Danio rerio hnrnpd Heterogeneous nuclear ribonucleoprotein D [A0A8M9QC46]

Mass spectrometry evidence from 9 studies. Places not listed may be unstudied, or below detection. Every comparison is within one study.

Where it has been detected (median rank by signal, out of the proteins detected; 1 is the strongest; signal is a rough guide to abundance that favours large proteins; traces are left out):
• PAC2 cells  no. 610 of 6400 (1 study)
• eye  no. 540 of 2700 (1 study)
• liver  no. 880 of 5200 (1 study)
• larval trunk  no. 1100 of 5700 (1 study)
• atrium  no. 1100 of 5300 (1 study)
• ventricle  no. 1200 of 5000 (1 study)
• tectum and habenula  no. 500 of 720 (1 study)
• testis  no. 640 of 1100 (1 study)
• embryo  no. 990 of 1500 (1 study)
• sperm  no. 3100 of 4700 (1 study)

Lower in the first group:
• bbs1 knockout vs wild type [whole eyes of adult zebrafish]: 1.6x (n=4)